Protein content of commercial organic cow's milk

Unfermented cow's milk serves as the dairy reference for fermented milk products. Milk protein is mostly casein, which forms micelles, with whey proteins, milk fat globule membrane proteins and immune proteins making up the rest. The lyophilized milk was lysed whole and searched against the cattle proteome.

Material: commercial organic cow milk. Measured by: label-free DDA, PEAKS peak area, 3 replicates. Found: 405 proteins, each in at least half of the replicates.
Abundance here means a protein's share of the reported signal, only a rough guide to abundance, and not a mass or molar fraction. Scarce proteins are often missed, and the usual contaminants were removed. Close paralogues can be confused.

| id | description | abundance (ppm) | detected in |
| --- | --- | --- | --- |
| CSN1S2 | Alpha-S2-casein | 500000 | 3/3 |
| LALBA | Alpha-lactalbumin | 170000 | 3/3 |
| CSN1S1 | Alpha-S1-casein | 150000 | 3/3 |
| ALB | Albumin | 32000 | 3/3 |
| CSN2 | Beta-casein | 23000 | 3/3 |
| LTF | Lactotransferrin | 20000 | 3/3 |
| GLYCAM1 | Glycosylation-dependent cell adhesion molecule 1 | 20000 | 3/3 |
| A0AAA9TPF4 | Uncharacterized protein | 11000 | 3/3 |
| PIGR | Polymeric immunoglobulin receptor | 6100 | 3/3 |
| XDH | Xanthine dehydrogenase/oxidase | 5900 | 3/3 |
| BTN1A1 | Butyrophilin subfamily 1 member A1 | 5900 | 3/3 |
| A0A3Q1LPG0 | Ig-like domain-containing protein | 4100 | 3/3 |
| A0AAA9TP80 | Ig-like domain-containing protein | 4000 | 3/3 |
| C3 | Complement C3 | 3600 | 3/3 |
| G5E5T5 | Ig-like domain-containing protein | 3400 | 3/3 |
| LPO | Lactoperoxidase | 2900 | 3/3 |
| LPL | Lipoprotein lipase | 2300 | 3/3 |
| CSN3 | Kappa-casein | 2100 | 3/3 |
| LOC100297192 | Ig-like domain-containing protein | 1800 | 3/3 |
| SPP1 | Osteopontin | 1600 | 3/3 |
| LOC100848610 | Lipocalin/cytosolic fatty-acid binding domain-containing protein | 1500 | 3/3 |
| AZGP1 | Alpha-2-glycoprotein 1 zinc-binding | 1300 | 3/3 |
| TF | Serotransferrin | 1200 | 3/3 |
| F1MZ96 | Ig-like domain-containing protein | 1100 | 3/3 |
| F1MH40 | Ig-like domain-containing protein | 1100 | 3/3 |
| ANG1 | Angiogenin-1 | 1000 | 3/3 |
| FABP3 | Fatty acid-binding protein, heart | 930 | 3/3 |
| NPC2 | NPC intracellular cholesterol transporter 2 | 840 | 3/3 |
| NUCB1 | Nucleobindin-1 | 750 | 3/3 |
| GP2 | Glycoprotein 2 | 740 | 3/3 |
| AFP | Alpha-fetoprotein | 700 | 3/3 |
| CRISP3 | Cysteine-rich secretory protein 2 | 640 | 3/3 |
| HHIPL2 | HHIP like 2 | 580 | 3/3 |
| CD36 | Platelet glycoprotein 4 | 560 | 3/3 |
| RNASE1 | Ribonuclease pancreatic | 490 | 3/3 |
| P31098 | Osteopontin-K | 480 | 3/3 |
| RNASE4 | Ribonuclease A family member 4 | 470 | 3/3 |
| SCGB1D | Secretoglobin family 1D member | 400 | 3/3 |
| LOC524810 | Ig-like domain-containing protein | 400 | 3/3 |
| B4GALT1 | Beta-1,4-galactosyltransferase 1 | 380 | 3/3 |
| PTGDS | Prostaglandin D2 synthase | 320 | 3/3 |
| FGFBP1 | Fibroblast growth factor-binding protein 1 | 300 | 3/3 |
| QSOX1 | Sulfhydryl oxidase | 280 | 3/3 |
| JCHAIN | Joining chain of multimeric IgA and IgM | 270 | 3/3 |
| HSTN | Histatherin | 270 | 3/3 |
| FGG | Fibrinogen gamma-B chain | 250 | 3/3 |
| PAEP | Progestagen-associated endometrial protein | 250 | 3/3 |
| APOA1 | Apolipoprotein A-I | 220 | 3/3 |
| CD14 | Monocyte differentiation antigen CD14 | 220 | 3/3 |
| CREG1 | Cellular repressor of E1A stimulateds 1 | 220 | 3/3 |
| CATHL1 | Cathelicidin-1 | 220 | 3/3 |
| TTR | Transthyretin | 210 | 3/3 |
| C4A | Complement component 4A | 210 | 3/3 |
| NUCB2 | Nucleobindin 2 | 190 | 3/3 |
| CLU | Clusterin | 190 | 3/3 |
| SERPING1 | Serpin family G member 1 | 170 | 3/3 |
| ORM1 | Alpha-1-acid glycoprotein | 170 | 3/3 |
| SERPINA1 | Alpha-1-antiproteinase | 170 | 3/3 |
| GC | Vitamin D-binding protein | 170 | 3/3 |
| AGPAT1 | 1-acylglycerol-3-phosphate O-acyltransferase 1 | 160 | 3/3 |
| AHSG | Alpha-2-HS-glycoprotein | 160 | 3/3 |
| CRISPLD2 | Cysteine-rich secretory protein LCCL domain-containing 2 | 160 | 3/3 |
| A0A3Q1LWV8 | Ig-like domain-containing protein | 150 | 3/3 |
| CD9 | CD9 antigen | 150 | 3/3 |
| ABCG2 | ATP binding cassette subfamily G member 2 | 130 | 3/3 |
| PPIA | Peptidyl-prolyl cis-trans isomerase A | 120 | 3/3 |
| LOC506828 | Pregnancy zone protein | 120 | 3/3 |
| A0AAA9SP68 | Ig-like domain-containing protein | 120 | 3/3 |
| LCN2 | Lipocalin 2 | 120 | 3/3 |
| APOH | Beta-2-glycoprotein 1 | 110 | 3/3 |
| SLC34A2 | Sodium-dependent phosphate transport protein 2B | 110 | 3/3 |
| UBA52 | Ubiquitin-ribosomal protein eL40 fusion protein | 100 | 3/3 |
| FGA | Fibrinogen alpha chain | 100 | 3/3 |
| NELL2 | Protein kinase C-binding protein NELL2 | 100 | 3/3 |
| FASN | Fatty acid synthase | 99 | 3/3 |
| APOA4 | Apolipoprotein A-IV | 93 | 3/3 |
| PGLYRP1 | Peptidoglycan recognition protein 1 | 91 | 3/3 |
| A1BG | Alpha-1-B glycoprotein | 88 | 3/3 |
| C4BPA | C4b-binding protein alpha chain | 87 | 3/3 |
| IDH1 | Isocitrate dehydrogenase [NADP] cytoplasmic | 84 | 3/3 |
| CFB | Complement factor B | 77 | 3/3 |
| SERPINC1 | Antithrombin-III | 74 | 3/3 |
| SELENOF | Selenoprotein F | 74 | 3/3 |
| RAB18 | RAB18 member RAS onco family | 68 | 3/3 |
| GANAB | Glucosidase II alpha subunit | 68 | 3/3 |
| MFGE8 | Milk fat globule EGF and factor V/VIII domain containing | 68 | 3/3 |
| CST3 | Cystatin-C | 66 | 3/3 |
| A0A3Q1LSF0 | Ig-like domain-containing protein | 65 | 3/3 |
| LOC613401 | Peptidyl-prolyl cis-trans isomerase | 64 | 3/3 |
| NT5E | 5'-nucleotidase | 63 | 3/3 |
| PLIN2 | Perilipin-2 | 63 | 3/3 |
| A0AAA9SAB9 | Ig-like domain-containing protein | 62 | 3/3 |
| A0A3Q1LJT1 | Ig-like domain-containing protein | 60 | 3/3 |
| CD5L | CD5 molecule like | 57 | 3/3 |
| C7 | Complement component C7 | 55 | 3/3 |
| RYR1 | Ryanodine receptor 1 | 55 | 3/3 |
| MGC151921 | Odorant-binding protein-like | 53 | 3/3 |
| HPX | Hemopexin | 50 | 3/3 |
| PRSS23 | Serine protease 23 | 48 | 3/3 |
| FOLR3 | Folate receptor 3 | 46 | 3/3 |
| APOE | Apolipoprotein E | 45 | 3/3 |
| PSAP | Prosaposin | 45 | 3/3 |
| FOLR1 | Folate receptor alpha | 45 | 3/3 |
| Q2KIT0 | Protein HP-20 homolog | 44 | 3/3 |
| KNG1 | Kininogen 1 | 44 | 3/3 |
| SDF4 | 45 kDa calcium-binding protein | 44 | 3/3 |
| A2M | Alpha-2-macroglobulin | 43 | 3/3 |
| ENPP3 | Ectonucleotide pyrophosphatase/phosphodiesterase family member 3 | 43 | 3/3 |
| OS9 | Endoplasmic reticulum lectin | 43 | 3/3 |
| LIPG | Lipase G endothelial type | 42 | 3/3 |
| CHI3L1 | Chitinase-3-like protein 1 | 42 | 3/3 |
| A0A3Q1MIN7 | Ig-like domain-containing protein | 40 | 3/3 |
| ITIH4 | Inter-alpha-trypsin inhibitor heavy chain H4 | 40 | 3/3 |
| CTSD | Cathepsin D | 39 | 3/3 |
| DNAJC3 | DnaJ homolog subfamily C member 3 | 37 | 3/3 |
| TIMP3 | Metalloproteinase inhibitor 3 | 37 | 3/3 |
| MUC16 | Uncharacterized protein | 36 | 3/3 |
| CFI | Complement factor I | 36 | 3/3 |
| A0A3Q1LT19 | Ig-like domain-containing protein | 35 | 3/3 |
| GGT1 | Glutathione hydrolase | 33 | 3/3 |
| CATHL4 | Cathelicidin-4 | 31 | 3/3 |
| GLG1 | Golgi apparatus protein 1 | 31 | 3/3 |
| LOC104975830 | Uncharacterized protein | 30 | 3/3 |
| CIDEA | Cell death inducing DFFA like effector a | 29 | 3/3 |
| CXCL3 | C-X-C motif chemokine | 29 | 3/3 |
| G3MZE0 | Ig-like domain-containing protein | 26 | 3/3 |
| A0A3Q1MJQ1 | Histone H4 | 26 | 3/3 |
| A0AAA9T6Z8 | Ubiquitin-ribosomal protein eS31 fusion protein | 25 | 3/3 |
| H2AC10 | Histone H2A | 25 | 3/3 |
| F2 | Prothrombin | 25 | 3/3 |
| H2AC25 | H2A clustered histone 25 | 25 | 3/3 |
| HSPA8 | Heat shock cognate 71 kDa protein | 25 | 3/3 |
| LOC787904 | SRCR domain-containing protein | 25 | 3/3 |
| A0AAA9RXV7 | Histone H2A | 25 | 3/3 |
| LOC107131556 | Histone H4 | 24 | 3/3 |
| LOC518526 | Platelet glycoprotein 4 | 24 | 3/3 |
| A0AAA9STY6 | Uncharacterized protein | 24 | 3/3 |
| LBP | Lipopolysaccharide-binding protein | 24 | 3/3 |
| G5E604 | Ig-like domain-containing protein | 24 | 3/3 |
| MUC1 | Mucin-1 | 24 | 3/3 |
| SERPINA3-1 | Serpin A3-1 | 24 | 3/3 |
| GRN | Granulin | 23 | 3/3 |
| RAB11B | Ras-related protein Rab-11B | 23 | 3/3 |
| EEF1A1 | Elongation factor 1-alpha 1 | 23 | 3/3 |
| A0A3Q1M9Y7 | Peptidyl-prolyl cis-trans isomerase | 23 | 3/3 |
| LOC782615 | Uncharacterized protein | 23 | 3/3 |
| DAG1 | Dystroglycan 1 | 23 | 3/3 |
| RAB11A | Ras-related protein Rab-11A | 23 | 3/3 |
| SERPINA3-3 | Endopin 1b | 22 | 3/3 |
| CP | ferroxidase | 22 | 3/3 |
| EZR | Ezrin | 22 | 3/3 |
| GSN | Gelsolin | 22 | 3/3 |
| H2AC18 | Histone H2A | 22 | 3/3 |
| CDC42 | Cell division control protein 42 homolog | 22 | 3/3 |
| CD46 | Membrane cofactor protein | 21 | 3/3 |
| DNAJB9 | DnaJ homolog subfamily B member 9 | 21 | 3/3 |
| A0AAA9TKM2 | Histone H2A | 21 | 3/3 |
| ZG16B | Jacalin-type lectin domain-containing protein | 21 | 3/3 |
| H2AZ1 | Histone H2A.Z | 21 | 3/3 |
| SIL1 | SIL1 nucleotide exchange factor | 21 | 3/3 |
| CD59 | CD59 glycoprotein | 21 | 3/3 |
| GDI2 | Rab GDP dissociation inhibitor | 21 | 3/3 |
| HSPG2 | Heparan sulfate proteoglycan 2 | 20 | 3/3 |
| A0AAA9TIT2 | Elongation factor 1-alpha | 19 | 3/3 |
| H4C12 | Histone H4 | 18 | 3/3 |
| HSPA5 | Endoplasmic reticulum chaperone BiP | 18 | 3/3 |
| CLEC3B | C-type lectin domain family 3 member B | 18 | 3/3 |
| GPRC5B | G protein-coupled receptor class C group 5 member B | 17 | 3/3 |
| LOC100300716 | Ig-like domain-containing protein | 17 | 3/3 |
| COL14A1 | Collagen type XIV alpha 1 chain | 17 | 3/3 |
| PLIN3 | Perilipin 3 | 17 | 3/3 |
| ANG2 | ANG2 protein | 17 | 3/3 |
| CATHL2 | Cathelicidin-2 | 17 | 3/3 |
| ARHGDIA | Rho GDP-dissociation inhibitor 1 | 16 | 3/3 |
| CD81 | CD81 antigen | 16 | 3/3 |
| PTHLH | Parathyroid hormone-related protein | 15 | 3/3 |
| VAT1 | Vesicle amine transport 1 | 15 | 3/3 |
| A0A3Q1MGZ6 | Serpin domain-containing protein | 15 | 3/3 |
| HTRA1 | HtrA serine peptidase 1 | 15 | 3/3 |
| ALPL | Alkaline phosphatase, tissue-nonspecific isozyme | 14 | 3/3 |
| H2BC18 | H2B clustered histone 18 | 14 | 3/3 |
| EEF1A2 | Elongation factor 1-alpha 2 | 14 | 3/3 |
| Q2KIU3 | Protein HP-25 homolog 2 | 14 | 3/3 |
| HP | Haptoglobin | 14 | 3/3 |
| MSN | Moesin | 13 | 3/3 |
| SERPINF1 | Serpin family F member 1 | 13 | 3/3 |
| MAN2B1 | Lysosomal alpha-mannosidase | 13 | 3/3 |
| PPIB | Peptidyl-prolyl cis-trans isomerase B | 13 | 3/3 |
| LRG1 | Leucine rich alpha-2-glycoprotein 1 | 13 | 3/3 |
| G3N0S9 | Sushi domain-containing protein | 13 | 3/3 |
| ACSL1 | Acyl-CoA synthetase long chain family member 1 | 12 | 3/3 |
| A0AAA9T7N4 | Uncharacterized protein | 12 | 3/3 |
| MUC15 | Mucin 15 cell surface associated | 12 | 3/3 |
| CCL28 | C-C motif chemokine ligand 28 | 12 | 3/3 |
| G3N0F3 | Histone H2A/H2B/H3 domain-containing protein | 12 | 3/3 |
| SERPINF2 | Serpin family F member 2 | 12 | 3/3 |
| CST6 | Cystatin E/M | 12 | 3/3 |
| S100A9 | Protein S100-A9 | 12 | 3/3 |
| CDH1 | Cadherin-1 | 11 | 3/3 |
| CRTAC1 | Cartilage acidic protein 1 | 11 | 3/3 |
| PEBP1 | Phosphatidylethanolamine-binding protein 1 | 11 | 3/3 |
| SERPIND1 | Serpin family D member 1 | 11 | 3/3 |
| THBS1 | Thrombospondin 1 | 11 | 3/3 |
| ARF3 | ADP ribosylation factor 3 | 11 | 3/3 |
| COL18A1 | Collagen type XVIII alpha 1 chain | 10 | 3/3 |
| ANXA5 | Annexin A5 | 10 | 3/3 |
| G3MWH4 | Histone H2A/H2B/H3 domain-containing protein | 9.7 | 3/3 |
| Q2KIX7 | Protein HP-25 homolog 1 | 9.6 | 3/3 |
| LOC107132069 | Histone H2A/H2B/H3 domain-containing protein | 9.5 | 3/3 |
| RAP1B | RAP1B member of RAS onco family | 9.2 | 3/3 |
| DHRS1 | Dehydrogenase/reductase (SDR family) member 1 | 9.2 | 3/3 |
| SERPINA3-7 | Serpin A3-7 | 8.9 | 3/3 |
| SERPINA5 | Plasma serine protease inhibitor | 8.9 | 3/3 |
| CFD | Complement factor D | 8.7 | 3/3 |
| SAA3 | Serum amyloid A protein | 8.7 | 2/3 |
| CFH | Complement factor H | 8.6 | 3/3 |
| A0AAA9SKR8 | Ig-like domain-containing protein | 8.5 | 3/3 |
| SLC28A3 | Sodium/nucleoside cotransporter | 8.5 | 3/3 |
| GAPDH | Glyceraldehyde-3-phosphate dehydrogenase | 8.5 | 3/3 |
| HSPA2 | Heat shock-related 70 kDa protein 2 | 8.4 | 3/3 |
| CD109 | CD109 molecule | 8.2 | 3/3 |
| CTSL | Procathepsin L | 8.2 | 3/3 |
| RAB7A | Ras-related protein Rab-7a | 8.2 | 3/3 |
| LOC783838 | Uncharacterized protein | 8.1 | 3/3 |
| AGT | Angiotensinogen | 8.1 | 3/3 |
| ITIH2 | Inter-alpha-trypsin inhibitor heavy chain 2 | 8.1 | 3/3 |
| TPP1 | Tripeptidyl-peptidase 1 | 7.5 | 3/3 |
| RAC1 | Ras-related C3 botulinum toxin substrate 1 | 7.4 | 3/3 |
| GDI1 | Rab GDP dissociation inhibitor alpha | 7.2 | 3/3 |
| CYB5R3 | NADH-cytochrome b5 reductase | 7.2 | 3/3 |
| CATHL7 | Cathelicidin-7 | 7.1 | 3/3 |
| IL17REL | Interleukin 17 receptor E like | 7 | 3/3 |
| S100A12 | Protein S100-A12 | 6.9 | 3/3 |
| ENO1 | phosphopyruvate hydratase | 6.7 | 3/3 |
| RNASE2 | Ribonuclease A family member 2 | 6.5 | 3/3 |
| SNAP23 | Synaptosomal-associated protein | 6.4 | 3/3 |
| P4HB | Protein disulfide-isomerase | 6.4 | 3/3 |
| LOC107131209 | Complement component 4A | 5.9 | 3/3 |
| RAB1A | Ras-related protein Rab-1A | 5.9 | 3/3 |
| LOC100138645 | Amine oxidase | 5.8 | 3/3 |
| ATP6AP2 | ATPase H+ transporting accessory protein 2 | 5.7 | 3/3 |
| MASP1 | MBL associated serine protease 1 | 5.5 | 3/3 |
| HSPA13 | Heat shock 70 kDa protein 13 | 5.4 | 3/3 |
| CFL1 | Cofilin-1 | 5.3 | 3/3 |
| CHID1 | Chitinase domain-containing protein 1 | 5.2 | 3/3 |
| CTSB | Cathepsin B | 5.2 | 3/3 |
| CSTB | Cystatin B (stefin B) | 5.1 | 3/3 |
| FN1 | Fibronectin | 5.1 | 3/3 |
| KRT7 | Keratin, type II cytoskeletal 7 | 5.1 | 3/3 |
| A0A3Q1MEG6 | Peptidyl-prolyl cis-trans isomerase | 5 | 3/3 |
| CTSZ | cathepsin X | 5 | 2/3 |
| RHOA | Transforming protein RhoA | 4.9 | 3/3 |
| NME2 | Nucleoside diphosphate kinase B | 4.8 | 3/3 |
| TCN2 | Transcobalamin 2 | 4.7 | 3/3 |
| M-SAA3.2 | Mammary serum amyloid A3.2 | 4.6 | 3/3 |
| GNB1 | Guanine nucleotide-binding protein G(I)/G(S)/G(T) subunit beta-1 | 4.6 | 3/3 |
| PRDX4 | Peroxiredoxin 4 | 4.6 | 3/3 |
| NME1-1 | Nucleoside diphosphate kinase A 1 | 4.6 | 3/3 |
| TGFB2 | Transforming growth factor beta | 4.5 | 3/3 |
| DBI | Diazepam binding inhibitor acyl-CoA binding protein | 4.4 | 3/3 |
| SOD1 | Superoxide dismutase [Cu-Zn] | 4.4 | 3/3 |
| ITIH1 | Inter-alpha-trypsin inhibitor heavy chain H1 | 4.4 | 3/3 |
| PPIE | Peptidylprolyl isomerase E | 4 | 3/3 |
| FKBP1A | Peptidyl-prolyl cis-trans isomerase FKBP1A | 4 | 3/3 |
| A0A3Q1LI44 | Ig-like domain-containing protein | 3.9 | 3/3 |
| LY96 | Lymphocyte antigen 96 | 3.7 | 3/3 |
| MSTN | Growth/differentiation factor 8 | 3.7 | 3/3 |
| C4 | Complement C4 | 3.6 | 3/3 |
| TMBIM1 | PP1201 protein | 3.5 | 2/3 |
| VWA1 | von Willebrand factor A domain-containing protein 1 | 3.5 | 3/3 |
| LOC510860 | C4b-binding protein alpha-like | 3.4 | 3/3 |
| TXN | Thioredoxin | 3.4 | 3/3 |
| RAB2A | Ras-related protein Rab-2A | 3.4 | 3/3 |
| PFN1 | Profilin-1 | 3.3 | 3/3 |
| SAR1A | Small COPII coat GTPase SAR1A | 3.3 | 3/3 |
| STOM | STOM protein | 3.2 | 3/3 |
| A0A3Q1MNB1 | Rab GDP dissociation inhibitor | 3.1 | 3/3 |
| BGN | Biglycan | 3 | 3/3 |
| PLBD2 | Phospholipase B-like | 3 | 3/3 |
| P4HA2 | procollagen-proline 4-dioxygenase | 3 | 3/3 |
| STXBP2 | Syntaxin-binding protein 2 | 2.9 | 3/3 |
| LOC100336868 | Sushi domain-containing protein | 2.8 | 2/3 |
| STOML3 | Stomatin like 3 | 2.8 | 3/3 |
| LOC104968484 | Ig-like domain-containing protein | 2.8 | 2/3 |
| ARF2 | ADP-ribosylation factor 2 | 2.7 | 3/3 |
| SDCBP | Syndecan binding protein | 2.7 | 3/3 |
| S100A8 | Protein S100-A8 | 2.7 | 3/3 |
| KRAS | KRAS proto-onco, GTPase | 2.7 | 3/3 |
| ATOX1 | Copper transport protein ATOX1 | 2.6 | 3/3 |
| WARS1 | Tryptophan--tRNA ligase, cytoplasmic | 2.6 | 3/3 |
| CRTAP | Cartilage associated protein | 2.6 | 3/3 |
| SELENOP | Selenoprotein P | 2.5 | 3/3 |
| PEAK1 | Pseudopodium enriched atypical kinase 1 | 2.4 | 2/3 |
| A0A3Q1MSF6 | Ig-like domain-containing protein | 2.4 | 3/3 |
| LOC101906366 | Phosphatidylethanolamine-binding protein 1 | 2.2 | 3/3 |
| PCDHGB4 | Protocadherin gamma subfamily B 4 | 2.2 | 3/3 |
| ABO | ABO alpha 1-3-N-acetylgalactosaminyltransferase and alpha 1-3-galactosyltransferase | 2.2 | 2/3 |
| PLG | Plasminogen | 2.2 | 2/3 |
| Q28133 | Allergen Bos d 2 | 2 | 2/3 |
| SELENOM | Selenoprotein M | 2 | 2/3 |
| RALB | RAS like proto-onco B | 2 | 2/3 |
| TXNDC5 | Thioredoxin domain containing 5 | 2 | 3/3 |
| RHOC | Rho-related GTP-binding protein RhoC | 2 | 3/3 |
| CATHL5 | Cathelicidin 5 | 1.9 | 3/3 |
| RALA | RAS like proto-onco A | 1.9 | 2/3 |
| AMBP | Protein AMBP | 1.9 | 3/3 |
| CNTFR | Ciliary neurotrophic factor receptor subunit alpha | 1.9 | 3/3 |
| C5 | Complement C5 | 1.9 | 3/3 |
| HSPB1 | Heat shock protein beta-1 | 1.9 | 3/3 |
| CATHL3 | Cathelicidin-3 | 1.9 | 3/3 |
| HINT1 | Histidine triad nucleotide binding protein 1 | 1.8 | 3/3 |
| P82943 | Regakine-1 | 1.8 | 3/3 |
| HPSE | Heparanase | 1.8 | 3/3 |
| YKT6 | Synaptobrevin homolog YKT6 | 1.8 | 3/3 |
| FAM20C | FAM20C golgi associated secretory pathway kinase | 1.8 | 3/3 |
| ANXA2 | Annexin A2 | 1.7 | 3/3 |
| A0AAA9SHI3 | Ig-like domain-containing protein | 1.7 | 3/3 |
| PKM | Pyruvate kinase | 1.7 | 3/3 |
| RAB1B | Protein cornichon homolog 2 | 1.7 | 3/3 |
| GPD1 | Glycerol-3-phosphate dehydrogenase | 1.7 | 3/3 |
| RAB8A | Ras-related protein Rab-8A | 1.6 | 3/3 |
| FUCA1 | Tissue alpha-L-fucosidase | 1.6 | 2/3 |
| SAR1B | Small COPII coat GTPase SAR1B | 1.6 | 3/3 |
| NHERF1 | NHERF family PDZ scaffold protein 1 | 1.6 | 3/3 |
| ALDOA | Aldolase fructose-bisphosphate A | 1.5 | 3/3 |
| PGK1 | Phosphoglycerate kinase 1 | 1.5 | 3/3 |
| CHP1 | Calcineurin B homologous protein 1 | 1.5 | 3/3 |
| ANXA1 | Annexin | 1.5 | 3/3 |
| RRAS | RAS related | 1.5 | 3/3 |
| A0A3Q1MIL5 | Ig-like domain-containing protein | 1.5 | 2/3 |
| G3MXG6 | Ig-like domain-containing protein | 1.5 | 2/3 |
| A0AAA9T0K5 | Uncharacterized protein | 1.5 | 2/3 |
| A0A3Q1MPB9 | Tr-type G domain-containing protein | 1.5 | 2/3 |
| CTSS | Cathepsin S | 1.4 | 3/3 |
| AGRN | Agrin | 1.4 | 3/3 |
| CATHL6 | Cathelicidin-6 | 1.4 | 2/3 |
| STX3 | Syntaxin 3 | 1.3 | 2/3 |
| NSDHL | Sterol-4-alpha-carboxylate 3-dehydrogenase, decarboxylating | 1.3 | 2/3 |
| PDXK | Pyridoxal kinase | 1.3 | 3/3 |
| GNPTG | N-acetylglucosamine-1-phosphate transferase subunit gamma | 1.3 | 3/3 |
| FST | Follistatin | 1.2 | 2/3 |
| IGFBP7 | Insulin like growth factor binding protein 7 | 1.2 | 3/3 |
| O46406 | Primary amine oxidase, lung isozyme | 1.1 | 3/3 |
| A0A3Q1M4R3 | L-lactate dehydrogenase | 1.1 | 3/3 |
| SERPINB1 | Serpin family B member 1 | 1.1 | 3/3 |
| MINPP1 | Multiple inositol polyphosphate phosphatase 1 | 1.1 | 3/3 |
| INHCA | Inhibitor of carbonic anhydrase | 1 | 2/3 |
| RAB5B | small monomeric GTPase | 1 | 2/3 |
| GPRC5C | G protein-coupled receptor class C group 5 member C | 1 | 2/3 |
| TGFBR3 | Transforming growth factor beta receptor 3 | 1 | 2/3 |
| LGMN | Legumain | 0.97 | 3/3 |
| HSP90AA1 | Heat shock protein 90 alpha family class A member 1 | 0.97 | 2/3 |
| RBP4 | Plasma retinol-binding protein | 0.95 | 2/3 |
| RRAS2 | RAS related 2 | 0.94 | 3/3 |
| PGAM1 | Phosphoglycerate mutase 1 | 0.93 | 3/3 |
| CALR | Calreticulin | 0.92 | 2/3 |
| TLR2 | Toll like receptor 2 | 0.86 | 2/3 |
| RAB2B | RAB2B member RAS onco family | 0.84 | 3/3 |
| TOR4A | Torsin family 4 member A | 0.84 | 3/3 |
| PARK7 | Parkinson disease protein 7 homolog | 0.82 | 3/3 |
| MUC20 | Mucin 20 cell surface associated | 0.81 | 2/3 |
| PLA2G3 | phospholipase A2 | 0.8 | 3/3 |
| PGD | 6-phosphogluconate dehydrogenase decarboxylating | 0.77 | 2/3 |
| CXCL12 | Stromal cell-derived factor 1 | 0.73 | 2/3 |
| P4HA1 | Prolyl 4-hydroxylase subunit alpha-1 | 0.71 | 2/3 |
| PDIA3 | Protein disulfide isomerase family A member 3 | 0.66 | 2/3 |
| ADM2 | Adrenomedullin 2 | 0.63 | 3/3 |
| LAMC1 | Laminin subunit gamma 1 | 0.62 | 2/3 |
| POFUT2 | GDP-fucose protein O-fucosyltransferase 2 | 0.62 | 2/3 |
| PDGFC | Platelet derived growth factor C | 0.58 | 2/3 |
| AOC2 | Amine oxidase | 0.56 | 3/3 |
| SERPINA3-8 | Serpin A3-8 | 0.55 | 3/3 |
| RAB35 | RAB35 member RAS onco family | 0.54 | 2/3 |
| NECTIN2 | Nectin cell adhesion molecule 2 | 0.54 | 3/3 |
| SEMA7A | Semaphorin 7A | 0.51 | 3/3 |
| BMP1 | Metalloendopeptidase | 0.51 | 3/3 |
| HSD17B7 | 3beta-hydroxysteroid 3-dehydrogenase | 0.5 | 3/3 |
| SLC7A4 | Solute carrier family 7 member 4 | 0.5 | 2/3 |
| H1-3 | Histone H1.3 | 0.49 | 2/3 |
| H1-4 | H1.4 linker histone cluster member | 0.49 | 2/3 |
| H1-2 | Histone H1.2 | 0.49 | 2/3 |
| SPADH1 | Spermadhesin-1 | 0.49 | 2/3 |
| SRPRA | SRP receptor subunit alpha | 0.47 | 2/3 |
| SULF2 | Arylsulfatase | 0.47 | 2/3 |
| SHISA5 | Shisa family member 5 | 0.46 | 2/3 |
| NEU1 | Sialidase-1 | 0.44 | 3/3 |
| PTP4A2 | Protein tyrosine phosphatase 4A2 | 0.41 | 2/3 |
| A0AAA9U1D2 | Ig-like domain-containing protein | 0.4 | 2/3 |
| G3N342 | Ig-like domain-containing protein | 0.4 | 2/3 |
| SNAP29 | Synaptosomal-associated protein 29 | 0.39 | 3/3 |
| LCP1 | Lymphocyte cytosolic protein 1 | 0.38 | 3/3 |
| A0A3Q1MED5 | t-SNARE coiled-coil homology domain-containing protein | 0.38 | 2/3 |
| ACTB | Actin beta | 0.37 | 2/3 |
| ACSS2 | Propionate--CoA ligase | 0.35 | 2/3 |
| PRDX1 | Peroxiredoxin-1 | 0.33 | 2/3 |
| C8G | Complement C8 gamma chain | 0.31 | 2/3 |
| LAMB1 | Laminin subunit beta 1 | 0.31 | 2/3 |
| POSTN | Periostin | 0.3 | 2/3 |
| GIPC2 | PDZ domain-containing protein GIPC2 | 0.29 | 2/3 |
| HSPA1B | Heat shock 70 kDa protein 1B | 0.26 | 3/3 |
| C8B | Complement C8 beta chain | 0.23 | 2/3 |
| PCOLCE | Procollagen C-endopeptidase enhancer | 0.23 | 2/3 |
| PCMT1 | Protein-L-isoaspartate (D-aspartate) O-methyltransferase | 0.23 | 2/3 |
| YWHAE | Tyrosine 3-monooxygenase/tryptophan 5-monooxygenase activation protein epsilon | 0.22 | 2/3 |
| YWHAZ | 14-3-3 protein zeta/delta | 0.22 | 2/3 |

Caseins and alpha-lactalbumin lead, followed by albumin, lactotransferrin, the polymeric immunoglobulin receptor, immunoglobulins and fat globule membrane proteins such as butyrophilin and xanthine oxidoreductase. Beta-casein and kappa-casein rank far lower than their known share of milk casein, and beta-lactoglobulin is not among the leading proteins, so the peptide-signal estimates should not be read as true proportions for these proteins.